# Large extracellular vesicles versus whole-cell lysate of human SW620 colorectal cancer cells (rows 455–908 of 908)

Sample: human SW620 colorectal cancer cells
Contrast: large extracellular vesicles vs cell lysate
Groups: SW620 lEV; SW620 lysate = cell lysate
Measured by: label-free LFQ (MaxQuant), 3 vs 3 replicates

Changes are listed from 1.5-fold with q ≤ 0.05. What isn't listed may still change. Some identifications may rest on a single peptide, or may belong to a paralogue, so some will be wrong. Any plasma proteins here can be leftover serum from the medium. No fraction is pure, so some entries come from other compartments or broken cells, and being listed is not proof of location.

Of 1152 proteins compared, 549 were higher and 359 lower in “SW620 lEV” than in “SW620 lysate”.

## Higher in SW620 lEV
SEPTIN7 (Septin-7): 5.4-fold; DSTN (Destrin): 5.2-fold; CD81 (Tetraspanin): 5.2-fold; EZR (Ezrin): 5.1-fold; CAPZA2 (F-actin-capping protein subunit alpha-2): 5-fold; CORO1B (Coronin-1B): 5-fold; ANLN (Anillin): 5-fold; MYO1E (Unconventional myosin-Ie): 4.9-fold; EXOC7 (Exocyst complex component 7): 4.9-fold; SH3BGRL3 (SH3 domain-binding glutamic acid-rich-like protein 3): 4.8-fold; CAPZB (Capping protein (Actin filament) muscle Z-line, beta, isoform CRA_a (F-actin-capping protein subunit beta)): 4.8-fold; MYL6 (Myosin light polypeptide 6): 4.8-fold; RHOA (Transforming protein RhoA): 4.7-fold; FSCN1 (Fascin): 4.6-fold; SLC16A1 (Monocarboxylate transporter 1): 4.6-fold; NAPG (Gamma-soluble NSF attachment protein): 4.6-fold.
IDH1 (Isocitrate dehydrogenase [NADP] cytoplasmic): 4.6-fold; CYRIB (CYFIP-related Rac1 interactor B): 4.5-fold; ASS1 (Argininosuccinate synthase): 4.5-fold; TMOD3 (Tropomodulin-3): 4.5-fold; ALDOC (Fructose-bisphosphate aldolase C): 4.5-fold; CFL1 (Cofilin-1): 4.5-fold; TPM4 (Tropomyosin alpha-4 chain): 4.3-fold; SEPTIN11 (Septin 11, isoform CRA_b (Septin-11)): 4.2-fold; FIBP (Acidic fibroblast growth factor intracellular-binding protein): 4.2-fold; GMFB (Glia maturation factor beta): 4.1-fold; SNX9 (Sorting nexin-9): 4.1-fold; AP2A2 (AP-2 complex subunit alpha-2): 4-fold; CTNNB1 (Catenin beta-1): 4-fold; ARHGAP18 (Rho GTPase-activating protein 18): 3.9-fold; TJP2 (Tight junction protein 2): 3.8-fold; S100A13 (Protein S100-A13): 3.8-fold.
FLOT2 (Flotillin-2 (HCG1998851, isoform CRA_h)): 3.8-fold; LIMS4 (LIM and senescent cell antigen-like-containing domain protein): 3.8-fold; ARF1 (ADP-ribosylation factor 1): 3.7-fold; RAB5C (Ras-related protein Rab-5C): 3.7-fold; GDI2 (Rab GDP dissociation inhibitor beta): 3.7-fold; ILK (Scaffold protein ILK): 3.6-fold; YWHAG (14-3-3 protein gamma): 3.6-fold; PHPT1 (14 kDa phosphohistidine phosphatase): 3.6-fold; PALD1 (Paladin): 3.6-fold; PGK1 (Phosphoglycerate kinase 1): 3.6-fold; RAB11B (Ras-related protein Rab-11B): 3.5-fold; MAP2K1 (Dual specificity mitogen-activated protein kinase kinase 1): 3.4-fold; RAB5A (Ras-related protein Rab-5A): 3.3-fold; GRB2 (Growth factor receptor-bound protein 2): 3.3-fold; MYL1 (Myosin light chain 1/3, skeletal muscle isoform): 3.3-fold; CPNE3 (Copine-3): 3.3-fold.
RAB6A (Ras-related protein Rab-6A): 3.2-fold; S100A11 (Protein S100-A11): 3.2-fold; YWHAZ (14-3-3 protein zeta/delta): 3.2-fold; S100A4 (Protein S100-A4): 3.1-fold; LMO7 (LIM domain only protein 7): 3.1-fold; PIR (Pirin): 3.1-fold; SCRN1 (Secernin-1): 3.1-fold; SEPTIN9 (Septin-9): 3.1-fold; MIF (Macrophage migration inhibitory factor): 3-fold; CIT (Citron Rho-interacting kinase): 3-fold; YKT6 (Synaptobrevin homolog YKT6): 3-fold; VPS28 (Vacuolar protein sorting-associated protein 28 homolog): 2.9-fold; CRKL (Crk-like protein): 2.8-fold; MYOF (Myoferlin): 2.8-fold; CNN2 (Calponin): 2.8-fold; ANXA4 (Annexin A4): 2.8-fold.
TPM3 (Tropomyosin alpha-3 chain): 2.8-fold; SFN (14-3-3 protein sigma): 2.7-fold; CTTN (Src substrate cortactin): 2.7-fold; MYL12A (Myosin regulatory light chain 12A (Myosin regulatory light chain MRCL3, isoform CRA_b)): 2.7-fold; TAGLN2 (Transgelin-2): 2.7-fold; YWHAH (14-3-3 protein eta): 2.7-fold; MACC1 (Metastasis-associated in colon cancer protein 1): 2.7-fold; ARF4 (ADP-ribosylation factor 4): 2.7-fold; TLN1 (Talin-1): 2.7-fold; S100A6 (Protein S100 (S100 calcium-binding protein)): 2.7-fold; GOT1 (Aspartate aminotransferase, cytoplasmic): 2.6-fold; MOB1A (MOB kinase activator 1A): 2.6-fold; RNPEP (Aminopeptidase B): 2.6-fold; PDLIM5 (PDZ and LIM domain protein 5): 2.6-fold; CAMK2D (Calcium/calmodulin-dependent protein kinase (CaM kinase) II delta, isoform CRA_e (Calcium/calmodulin-dependent protein kinase type II subunit delta)): 2.6-fold; DBN1 (Drebrin): 2.6-fold.
SOD1 (Superoxide dismutase [Cu-Zn]): 2.6-fold; ALDOA (Fructose-bisphosphate aldolase A): 2.6-fold; PPP1CA (Serine/threonine-protein phosphatase PP1-alpha catalytic subunit): 2.6-fold; CRK (Adapter molecule crk): 2.5-fold; EEF1A2 (Elongation factor 1-alpha 2): 2.5-fold; PTP4A2 (Protein tyrosine phosphatase type IVA 2): 2.5-fold; PRDX5 (Peroxiredoxin-5, mitochondrial): 2.4-fold; RAB7A (Ras-related protein Rab-7a): 2.4-fold; NF1 (Neurofibromin): 2.4-fold; CAB39L (Calcium-binding protein 39-like): 2.4-fold; EFHD2 (EF-hand domain-containing protein D2): 2.4-fold; FDPS (Farnesyl pyrophosphate synthase): 2.4-fold; IST1 (IST1 homolog): 2.4-fold; ANXA5 (Annexin A5): 2.4-fold; RAB10 (Ras-related protein Rab-10): 2.3-fold; RAB8A (Ras-related protein Rab-8A): 2.3-fold.
ROCK2 (Rho-associated protein kinase 2): 2.3-fold; PITPNB (Phosphatidylinositol transfer protein beta isoform): 2.3-fold; SPTAN1 (Spectrin alpha chain, non-erythrocytic 1): 2.3-fold; PRKAR1A (cAMP-dependent protein kinase type I-alpha regulatory subunit): 2.3-fold; GMDS (GDP-mannose 4,6 dehydratase): 2.3-fold; SERPINB6 (Serpin B6 (Serpin peptidase inhibitor, clade B (Ovalbumin), member 6, isoform CRA_d)): 2.2-fold; VCL (Vinculin): 2.2-fold; ENO1 (Alpha-enolase): 2.2-fold; SPTBN1 (Spectrin beta chain, non-erythrocytic 1): 2.2-fold; YWHAE (14-3-3 protein epsilon): 2.2-fold; C11orf54 (Ester hydrolase C11orf54): 2.2-fold; ABHD14B (Putative protein-lysine deacylase ABHD14B): 2.2-fold; NAPA (Alpha-soluble NSF attachment protein): 2.1-fold; MYH9 (Myosin-9): 2.1-fold; CSRP2 (Cysteine and glycine-rich protein 2): 2.1-fold; PRKACA (cAMP-dependent protein kinase catalytic subunit alpha): 2.1-fold.
GBE1 (1,4-alpha-glucan-branching enzyme): 2.1-fold; COTL1 (Coactosin-like protein): 2.1-fold; CAPN2 (Calpain-2 catalytic subunit): 2.1-fold; STK4 (Serine/threonine-protein kinase 4): 2-fold; ARL3 (ADP-ribosylation factor-like protein 3): 2-fold; LGALS1 (Galectin-1): 2-fold; LGALS3 (Galectin-3): 2-fold; YWHAB (14-3-3 protein beta/alpha): 2-fold; AKR1A1 (Aldo-keto reductase family 1 member A1): 2-fold; PFN1 (Profilin-1): 2-fold; PAK1 (Serine/threonine-protein kinase PAK 1): 2-fold; PYGL (Glycogen phosphorylase, liver form): 1.9-fold; VPS25 (Vacuolar protein-sorting-associated protein 25): 1.9-fold; CMPK1 (UMP-CMP kinase): 1.9-fold; GNPDA1 (Glucosamine-6-phosphate deaminase 1): 1.9-fold; PPP2R5C (Serine/threonine-protein phosphatase 2A 56 kDa regulatory subunit gamma isoform): 1.9-fold.
NPEPPS (Aminopeptidase (EC 3.4.11.-)): 1.9-fold; TXN (Thioredoxin): 1.9-fold; PYGB (Glycogen phosphorylase, brain form): 1.9-fold; MAP2K2 (Dual specificity mitogen-activated protein kinase kinase 2): 1.9-fold; NUTF2 (Nuclear transport factor 2): 1.9-fold; ZC3HAV1 (Zinc finger CCCH-type antiviral protein 1): 1.9-fold; GSTO1 (Glutathione S-transferase omega-1): 1.9-fold; PFKL (ATP-dependent 6-phosphofructokinase, liver type): 1.8-fold; ACTR1A (Alpha-centractin): 1.8-fold; ANXA7 (Annexin A7): 1.8-fold; YWHAQ (14-3-3 protein theta): 1.8-fold; AP1B1 (AP-1 complex subunit beta-1): 1.8-fold; ASNS (Asparagine synthetase [glutamine-hydrolyzing]): 1.8-fold; OLA1 (Obg-like ATPase 1): 1.8-fold; PGD (6-phosphogluconate dehydrogenase, decarboxylating): 1.8-fold; HPRT1 (Hypoxanthine-guanine phosphoribosyltransferase): 1.8-fold.
DDT (D-dopachrome decarboxylase): 1.8-fold; GLO1 (Lactoylglutathione lyase): 1.8-fold; AKR1C3 (Aldo-keto reductase family 1 member C3 (Aldo-keto reductase family 1, member C3 (3-alpha hydroxysteroid dehydrogenase, type II), isoform CRA_a)): 1.8-fold; CKB (Creatine kinase B-type): 1.8-fold; RAB14 (Ras-related protein Rab-14): 1.7-fold; CSTB (Cystatin-B): 1.7-fold; FLNA (Filamin-A): 1.7-fold; PPP1CB (Serine/threonine-protein phosphatase PP1-beta catalytic subunit): 1.7-fold; VTA1 (Vacuolar protein sorting-associated protein VTA1 homolog): 1.7-fold; PREP (Prolyl endopeptidase): 1.7-fold; PCMT1 (Protein-L-isoaspartate O-methyltransferase (EC 2.1.1.77)): 1.7-fold; AARS1 (Alanine--tRNA ligase, cytoplasmic): 1.7-fold; GRK2 (Beta-adrenergic receptor kinase 1): 1.7-fold; CDK5 (Cyclin-dependent kinase 5): 1.7-fold; RBP1 (Retinol-binding protein 1): 1.7-fold; CAP1 (Adenylyl cyclase-associated protein 1): 1.7-fold.
EXOC2 (Exocyst complex component 2): 1.7-fold; RAB21 (Ras-related protein Rab-21): 1.7-fold; PSPH (Phosphoserine phosphatase): 1.7-fold; RAB1A (Ras-related protein Rab-1A): 1.7-fold; LDHA (L-lactate dehydrogenase A chain): 1.7-fold; AHNAK (Neuroblast differentiation-associated protein AHNAK): 1.6-fold; PSMF1 (Proteasome inhibitor PI31 subunit): 1.6-fold; ANXA3 (Annexin A3): 1.6-fold; UBA6 (Ubiquitin-like modifier-activating enzyme 6): 1.6-fold; SERPINB1 (Leukocyte elastase inhibitor): 1.6-fold; WARS1 (Tryptophan--tRNA ligase, cytoplasmic): 1.6-fold; AP1M1 (AP-1 complex subunit mu-1): 1.6-fold; NT5C (5'(3')-deoxyribonucleotidase, cytosolic type): 1.6-fold; VPS35 (Vacuolar protein sorting-associated protein 35): 1.6-fold; IMPA1 (Inositol monophosphatase 1): 1.6-fold; ARHGDIA (Rho GDP-dissociation inhibitor 1): 1.6-fold.
MTAP (S-methyl-5'-thioadenosine phosphorylase (EC 2.4.2.28) (5'-methylthioadenosine phosphorylase) (MTA phosphorylase) (MTAP) (MTAPase)): 1.6-fold; RAB2A (Ras-related protein Rab-2A): 1.6-fold; CAND1 (Cullin-associated NEDD8-dissociated protein 1): 1.6-fold; GLOD4 (Glyoxalase domain-containing protein 4): 1.6-fold; RHEB (GTP-binding protein Rheb): 1.6-fold; PPIA (Peptidyl-prolyl cis-trans isomerase A): 1.6-fold; PFKP (ATP-dependent 6-phosphofructokinase, platelet type): 1.5-fold; UBE2K (Ubiquitin-conjugating enzyme E2 K): 1.5-fold; GNPNAT1 (Glucosamine 6-phosphate N-acetyltransferase): 1.5-fold; VPS29 (Vacuolar protein sorting-associated protein 29 (Vesicle protein sorting 29)): 1.5-fold; PGLS (6-phosphogluconolactonase): 1.5-fold.

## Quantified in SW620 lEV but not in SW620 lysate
LRCH1 (Leucine-rich repeat and calponin homology domain-containing protein 1): 3/3 replicates; PHLDA1 (Pleckstrin homology-like domain family A member 1): 3/3 replicates; MCAM (Cell surface glycoprotein MUC18): 3/3 replicates; PTPRE (Receptor-type tyrosine-protein phosphatase epsilon): 3/3 replicates; DCUN1D3 (DCN1-like protein 3): 3/3 replicates; RAB23 (Ras-related protein Rab-23): 3/3 replicates; ELMO2 (Engulfment and cell motility protein 2 (HCG1811050, isoform CRA_b)): 3/3 replicates; RHBDF2 (Inactive rhomboid protein 2): 3/3 replicates; ABCC4 (ATP-binding cassette sub-family C member 4): 3/3 replicates; LAT2 (Linker for activation of T-cells family member 2): 3/3 replicates; TNFRSF18 (Tumor necrosis factor receptor superfamily member 18): 3/3 replicates; AP2S1 (AP-2 complex subunit sigma): 3/3 replicates; IDI1 (Isopentenyl-diphosphate Delta-isomerase 1): 3/3 replicates.
ERBB3 (Receptor tyrosine-protein kinase erbB-3): 3/3 replicates; PVR (Poliovirus receptor): 3/3 replicates; RASA2 (Ras GTPase-activating protein 2): 3/3 replicates; RSPRY1 (RING finger and SPRY domain-containing protein 1): 3/3 replicates; PPFIA1 (Liprin-alpha-1): 3/3 replicates; SLC26A6 (Solute carrier family 26 member 6 (Solute carrier family 26, member 6, isoform CRA_i)): 3/3 replicates; ARHGEF16 (Rho guanine nucleotide exchange factor 16): 3/3 replicates; PAK4 (Serine/threonine-protein kinase PAK 4): 3/3 replicates; LPP (Lipoma-preferred partner): 3/3 replicates; RAB13 (Ras-related protein Rab-13): 3/3 replicates; SYT1 (Synaptotagmin-1): 3/3 replicates; LMCD1 (LIM and cysteine-rich domains protein 1): 3/3 replicates; SLC12A4 (Solute carrier family 12 member 4): 3/3 replicates.
PEPD (Xaa-Pro dipeptidase): 3/3 replicates; SVIL (Supervillin): 3/3 replicates; SORBS2 (Sorbin and SH3 domain-containing protein 2): 3/3 replicates; MEAK7 (MTOR-associated protein MEAK7): 3/3 replicates; MAPKAP1 (Target of rapamycin complex 2 subunit MAPKAP1): 3/3 replicates; CYSTM1 (Cysteine-rich and transmembrane domain-containing protein 1): 3/3 replicates; SMPDL3B (Acid sphingomyelinase-like phosphodiesterase 3b): 3/3 replicates; KEAP1 (Kelch-like ECH-associated protein 1): 3/3 replicates; DEPDC7 (DEP domain-containing protein 7): 3/3 replicates; CLIC3 (Chloride intracellular channel protein 3): 3/3 replicates; CD82 (CD82 antigen): 3/3 replicates; KIAA1671 (Uncharacterized protein KIAA1671): 3/3 replicates; TES (Testin): 3/3 replicates.
PLAU (Urokinase-type plasminogen activator): 3/3 replicates; KYAT1 (Kynurenine--oxoglutarate transaminase 1): 3/3 replicates; FGFR4 (Fibroblast growth factor receptor 4): 3/3 replicates; EPHA4 (Ephrin type-A receptor 4): 3/3 replicates; HMGCS1 (Hydroxymethylglutaryl-CoA synthase, cytoplasmic): 3/3 replicates; ASAP1 (Arf-GAP with SH3 domain, ANK repeat and PH domain-containing protein 1): 3/3 replicates; DOCK1 (Dedicator of cytokinesis protein 1): 3/3 replicates; CDK16 (Cyclin-dependent kinase 16): 3/3 replicates; PRKAG1 (5'-AMP-activated protein kinase subunit gamma-1): 3/3 replicates; FRMD8 (FERM domain-containing protein 8): 3/3 replicates; WBP2 (WW domain-binding protein 2): 3/3 replicates; HLA-C (HLA class I histocompatibility antigen, C alpha chain): 3/3 replicates; RPS6KA1 (Ribosomal protein S6 kinase (EC 2.7.11.1)): 3/3 replicates.
TUBGCP3 (Gamma-tubulin complex component 3): 3/3 replicates; MARK3 (MAP/microtubule affinity-regulating kinase 3): 3/3 replicates; TPBG (Trophoblast glycoprotein): 3/3 replicates; ATP7A (Copper-transporting ATPase 1): 3/3 replicates; PPP2R5D (Serine/threonine-protein phosphatase 2A 56 kDa regulatory subunit delta isoform): 3/3 replicates; GPRC5A (Retinoic acid-induced protein 3): 3/3 replicates; KIF14 (Kinesin-like protein KIF14): 3/3 replicates.

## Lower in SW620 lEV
RPS12 (Small ribosomal subunit protein eS12): 5.2-fold; RPL4 (Large ribosomal subunit protein uL4): 5.2-fold; RPN2 (Dolichyl-diphosphooligosaccharide--protein glycosyltransferase subunit 2): 5.2-fold; RPL10 (60S ribosomal protein L10): 5.2-fold; STT3A (Dolichyl-diphosphooligosaccharide--protein glycosyltransferase subunit STT3A): 5.1-fold; PRDX4 (Peroxiredoxin-4): 5.1-fold; SNRPE (Small nuclear ribonucleoprotein E): 5.1-fold; NCEH1 (Arylacetamide deacetylase-like 1 (Neutral cholesterol ester hydrolase 1)): 5.1-fold; PSMD3 (26S proteasome non-ATPase regulatory subunit 3): 5.1-fold; RPS16 (Small ribosomal subunit protein uS9): 5-fold; GSTK1 (Glutathione S-transferase kappa 1): 5-fold; PSMC4 (26S proteasome regulatory subunit 6B): 4.9-fold; RBBP7 (Histone-binding protein RBBP7): 4.9-fold; KPNA2 (Importin subunit alpha-1): 4.9-fold; RPS3A (Small ribosomal subunit protein eS1): 4.8-fold; PSMD14 (26S proteasome non-ATPase regulatory subunit 14): 4.8-fold; RPS9 (Small ribosomal subunit protein uS4): 4.7-fold; EEF1D (Elongation factor 1-delta): 4.7-fold; CHORDC1 (Cysteine and histidine-rich domain-containing protein 1): 4.7-fold; RPL3 (Large ribosomal subunit protein uL3): 4.7-fold; RPL6 (Large ribosomal subunit protein eL6): 4.7-fold; RPL37A (60S ribosomal protein L37a (Ribosomal protein L37a, isoform CRA_c)): 4.7-fold; RPL27 (Large ribosomal subunit protein eL27): 4.6-fold; ETFA (Electron transfer flavoprotein subunit alpha, mitochondrial): 4.6-fold; RPS2 (Small ribosomal subunit protein uS5): 4.6-fold; ECI1 (Enoyl-CoA delta isomerase 1, mitochondrial): 4.5-fold; RPS20 (Small ribosomal subunit protein uS10): 4.5-fold.
PDIA3 (Protein disulfide-isomerase A3): 4.5-fold; TRMT112 (Multifunctional methyltransferase subunit TRM112-like protein): 4.5-fold; RACK1 (Small ribosomal subunit protein RACK1): 4.5-fold; RPS18 (Small ribosomal subunit protein uS13): 4.4-fold; RPS7 (Small ribosomal subunit protein eS7): 4.3-fold; P4HB (Protein disulfide-isomerase): 4.3-fold; CDK6 (Cyclin-dependent kinase 6): 4.3-fold; PFAS (Phosphoribosylformylglycinamidine synthase): 4.3-fold; RPS26 (Small ribosomal subunit protein eS26): 4.3-fold; RPS3 (Small ribosomal subunit protein uS3): 4.3-fold; PSMD13 (26S proteasome non-ATPase regulatory subunit 13): 4.2-fold; RPL14 (60S ribosomal protein L14): 4.1-fold; EIF4B (Eukaryotic translation initiation factor 4B): 4.1-fold; RAD23B (UV excision repair protein RAD23 homolog B): 4.1-fold; COPB2 (Coatomer subunit beta'): 4.1-fold; RPL12 (Large ribosomal subunit protein uL11): 4.1-fold; GSPT1 (Eukaryotic peptide chain release factor GTP-binding subunit ERF3A): 4-fold; PSMB4 (Proteasome subunit beta type-4): 4-fold; PRKCSH (Glucosidase 2 subunit beta): 4-fold; DDB1 (DNA damage-binding protein 1): 4-fold; GANAB (Neutral alpha-glucosidase AB): 4-fold; RPLP0 (Large ribosomal subunit protein uL10): 4-fold; PA2G4 (Proliferation-associated protein 2G4): 4-fold; RPL17 (60S ribosomal protein L17): 4-fold; RPS10-NUDT3 (RPS10-NUDT3 readthrough): 4-fold; EEF1B2 (Elongation factor 1-beta): 4-fold; CALR (Calreticulin): 3.9-fold.
PPIB (Peptidyl-prolyl cis-trans isomerase B): 3.9-fold; RPL10A (Large ribosomal subunit protein uL1): 3.9-fold; PABPC1 (Polyadenylate-binding protein 1): 3.8-fold; PCBP2 (Poly(rC)-binding protein 2): 3.8-fold; LRRC47 (Leucine-rich repeat-containing protein 47): 3.8-fold; PSMC3 (26S proteasome regulatory subunit 6A): 3.8-fold; PDCD5 (Programmed cell death protein 5): 3.8-fold; RPS13 (Small ribosomal subunit protein uS15): 3.8-fold; LSM4 (U6 snRNA-associated Sm-like protein LSm4): 3.8-fold; EIF3M (Eukaryotic translation initiation factor 3 subunit M): 3.8-fold; VAPA (Vesicle-associated membrane protein-associated protein A): 3.8-fold; COPG1 (Coatomer subunit gamma-1): 3.7-fold; EIF2S3 (Eukaryotic translation initiation factor 2 subunit 3): 3.7-fold; EIF3E (Eukaryotic translation initiation factor 3 subunit E): 3.7-fold; MAPRE1 (Microtubule-associated protein RP/EB family member 1): 3.7-fold; EIF6 (Eukaryotic translation initiation factor 6): 3.7-fold; FARSA (Phenylalanine--tRNA ligase alpha subunit): 3.6-fold; PSMB6 (Proteasome subunit beta type-6): 3.6-fold; VARS1 (Valine--tRNA ligase): 3.6-fold; PPIH (Peptidyl-prolyl cis-trans isomerase (PPIase) (EC 5.2.1.8)): 3.6-fold; HSPA5 (Endoplasmic reticulum chaperone BiP): 3.5-fold; MAT2A (S-adenosylmethionine synthase isoform type-2): 3.5-fold; PSMB3 (Proteasome subunit beta type-3): 3.5-fold; RPN1 (Dolichyl-diphosphooligosaccharide--protein glycosyltransferase subunit 1): 3.4-fold; MDH2 (Malate dehydrogenase, mitochondrial): 3.4-fold; RPS15 (40S ribosomal protein S15): 3.4-fold; PSMA4 (Proteasome subunit alpha type (EC 3.4.25.1)): 3.4-fold.
PSMB5 (Proteasome subunit beta type-5): 3.4-fold; MARS1 (Methionine--tRNA ligase, cytoplasmic): 3.4-fold; CKAP5 (Cytoskeleton-associated protein 5): 3.4-fold; RPS24 (40S ribosomal protein S24): 3.3-fold; EPRS1 (Bifunctional glutamate/proline--tRNA ligase): 3.3-fold; RPL38 (60S ribosomal protein L38): 3.3-fold; CANX (Calnexin): 3.2-fold; CYCS (Cytochrome c): 3.2-fold; QARS1 (Glutamine--tRNA ligase): 3.2-fold; EIF4G2 (Eukaryotic translation initiation factor 4 gamma 2 (Eukaryotic translation initiation factor 4 gamma, 2, isoform CRA_b)): 3.2-fold; AK2 (Adenylate kinase 2, mitochondrial (AK 2) (EC 2.7.4.3) (ATP-AMP transphosphorylase 2) (ATP:AMP phosphotransferase) (Adenylate monophosphate kinase)): 3.1-fold; TPP2 (Tripeptidyl-peptidase 2): 3.1-fold; VAPB (Vesicle-associated membrane protein-associated protein B/C): 3.1-fold; CSNK2A2 (Casein kinase II subunit alpha'): 3.1-fold; PSMD8 (26S proteasome non-ATPase regulatory subunit 8): 3.1-fold; TXNDC5 (Thioredoxin domain-containing protein 5): 3.1-fold; RAN (GTP-binding nuclear protein Ran): 3.1-fold; ERO1A (ERO1-like protein alpha): 3.1-fold; LARS1 (Leucine--tRNA ligase, cytoplasmic): 3-fold; RPSA (40S ribosomal protein SA): 3-fold; EIF5B (Eukaryotic translation initiation factor 5B): 3-fold; HSP90B1 (Endoplasmin): 3-fold; HSPBP1 (Hsp70-binding protein 1): 3-fold; UPF1 (Regulator of nonsense transcripts 1): 2.9-fold; PSMD2 (26S proteasome non-ATPase regulatory subunit 2): 2.8-fold; CSE1L (Exportin-2): 2.8-fold; PSMD11 (26S proteasome non-ATPase regulatory subunit 11): 2.8-fold.
RTCB (RNA-splicing ligase RtcB homolog): 2.8-fold; XPO5 (Exportin-5): 2.8-fold; RTN4 (Reticulon-4): 2.8-fold; PSMA1 (Proteasome subunit alpha type-1): 2.7-fold; GCN1 (Stalled ribosome sensor GCN1): 2.7-fold; USO1 (General vesicular transport factor p115): 2.7-fold; PCBP1 (Poly(rC)-binding protein 1): 2.7-fold; USP14 (Ubiquitin carboxyl-terminal hydrolase 14): 2.7-fold; TTLL12 (Tubulin--tyrosine ligase-like protein 12): 2.7-fold; LGALS3BP (Galectin-3-binding protein): 2.7-fold; EIF3G (Eukaryotic translation initiation factor 3 subunit G): 2.7-fold; ADK (Adenosine kinase): 2.7-fold; ERP29 (Endoplasmic reticulum resident protein 29): 2.7-fold; PSMD6 (26S proteasome non-ATPase regulatory subunit 6): 2.6-fold; HUWE1 (E3 ubiquitin-protein ligase HUWE1): 2.6-fold; IPO4 (Importin-4): 2.6-fold; HSPH1 (Heat shock protein 105 kDa): 2.6-fold; PGRMC1 (Membrane-associated progesterone receptor component 1): 2.6-fold; CBFB (Core-binding factor subunit beta): 2.5-fold; TXNDC12 (Thioredoxin domain-containing protein 12): 2.5-fold; EIF4A1 (Eukaryotic initiation factor 4A-I): 2.5-fold; DSP (Desmoplakin): 2.5-fold; CYB5B (Cytochrome b5 type B): 2.4-fold; TBCA (Tubulin-specific chaperone A): 2.4-fold; USP5 (Ubiquitin carboxyl-terminal hydrolase 5): 2.4-fold; DDOST (Dolichyl-diphosphooligosaccharide--protein glycosyltransferase 48 kDa subunit): 2.4-fold; PTGES3 (Prostaglandin E synthase 3): 2.4-fold.
EEF1G (Elongation factor 1-gamma): 2.3-fold; PSMC5 (26S proteasome regulatory subunit 8): 2.3-fold; AASDHPPT (L-aminoadipate-semialdehyde dehydrogenase-phosphopantetheinyl transferase): 2.3-fold; COPA (Coatomer subunit alpha): 2.3-fold; FKBP4 (Peptidyl-prolyl cis-trans isomerase FKBP4): 2.3-fold; HSD17B12 (Very-long-chain 3-oxoacyl-CoA reductase): 2.3-fold; CCT8 (T-complex protein 1 subunit theta): 2.3-fold; CCT2 (T-complex protein 1 subunit beta): 2.3-fold; STMN1 (Stathmin): 2.2-fold; STRAP (Serine-threonine kinase receptor-associated protein): 2.2-fold; DDX19A (ATP-dependent RNA helicase DDX19A): 2.2-fold; CACYBP (Calcyclin-binding protein): 2.2-fold; FAU (40S ribosomal protein S30): 2.2-fold; PSMA7 (Proteasome subunit alpha type-7): 2.2-fold; TNPO1 (Transportin-1): 2.2-fold; EIF3I (Eukaryotic translation initiation factor 3 subunit I): 2.2-fold; CCT7 (T-complex protein 1 subunit eta): 2.2-fold; EIF4H (Eukaryotic translation initiation factor 4H): 2.2-fold; EEF1E1 (Eukaryotic translation elongation factor 1 epsilon-1): 2.2-fold; HSP90AB1 (Heat shock protein HSP 90-beta): 2.2-fold; DARS1 (Aspartate--tRNA ligase, cytoplasmic): 2.2-fold; EIF5A (Eukaryotic translation initiation factor 5A-1): 2.1-fold; PSMA6 (Proteasome subunit alpha type (EC 3.4.25.1)): 2.1-fold; PSMA2 (Proteasome subunit alpha type-2): 2.1-fold; HSPB1 (Heat shock protein beta-1): 2.1-fold; ESYT1 (Extended synaptotagmin-1): 2.1-fold; PDIA6 (Protein disulfide-isomerase A6): 2.1-fold.
RUVBL1 (RuvB-like 1): 2.1-fold; CIAPIN1 (Fe-S cluster assembly protein DRE2): 2.1-fold; RRM1 (Ribonucleoside-diphosphate reductase large subunit): 2-fold; COPZ1 (Coatomer subunit zeta-1): 2-fold; CAD (CAD protein): 2-fold; TKT (Transketolase): 2-fold; STIP1 (Stress-induced-phosphoprotein 1): 2-fold; PSMA5 (Proteasome subunit alpha type-5): 2-fold; SND1 (Staphylococcal nuclease domain-containing protein 1): 2-fold; CCT6A (T-complex protein 1 subunit zeta): 1.9-fold; HSP90AA1 (Heat shock protein HSP 90-alpha): 1.9-fold; RANBP1 (Ran-specific GTPase-activating protein): 1.9-fold; IARS1 (Isoleucine--tRNA ligase, cytoplasmic): 1.9-fold; IPO5 (Importin-5): 1.9-fold; TCP1 (T-complex protein 1 subunit alpha): 1.9-fold; CUL4A (Cullin-4A): 1.9-fold; RPS27A (Ubiquitin-ribosomal protein eS31 fusion protein): 1.9-fold; TSN (Translin): 1.9-fold; CTPS1 (CTP synthase 1): 1.9-fold; ABCE1 (ATP-binding cassette sub-family E member 1): 1.9-fold; PSMC6 (26S proteasome regulatory subunit 10B): 1.8-fold; RARS1 (Arginine--tRNA ligase, cytoplasmic): 1.8-fold; CCT4 (T-complex protein 1 subunit delta): 1.8-fold; TUBA1B (Tubulin alpha-1B chain): 1.8-fold; DDX3X (ATP-dependent RNA helicase DDX3X): 1.8-fold; CCT5 (T-complex protein 1 subunit epsilon): 1.8-fold; CCT3 (T-complex protein 1 subunit gamma): 1.8-fold.
XPO1 (Exportin-1): 1.8-fold; PLPBP (Pyridoxal phosphate homeostasis protein): 1.8-fold; SRM (Spermidine synthase): 1.8-fold; PSMA3 (Proteasome subunit alpha type-3): 1.7-fold; PLEC (Plectin): 1.7-fold; PSMB1 (Proteasome subunit beta type-1): 1.7-fold; ADSL (Adenylosuccinate lyase (ASL) (EC 4.3.2.2) (Adenylosuccinase)): 1.7-fold; ABCF2 (ATP-binding cassette sub-family F member 2): 1.7-fold; IMPDH2 (Inosine-5'-monophosphate dehydrogenase 2): 1.6-fold; YARS1 (Tyrosine--tRNA ligase, cytoplasmic): 1.6-fold; CNOT9 (CCR4-NOT transcription complex subunit 9): 1.6-fold; RUVBL2 (RuvB-like 2): 1.6-fold; HSPA8 (Heat shock cognate 71 kDa protein): 1.6-fold; PRPS2 (Ribose-phosphate pyrophosphokinase 2): 1.6-fold; LSM3 (U6 snRNA-associated Sm-like protein LSm3): 1.6-fold; TUBA4A (Tubulin alpha-4A chain): 1.5-fold; TMED10 (Transmembrane emp24 domain-containing protein 10): 1.5-fold; HSP90AB2P (Putative heat shock protein HSP 90-beta 2): 1.5-fold; ACOT7 (Cytosolic acyl coenzyme A thioester hydrolase): 1.5-fold.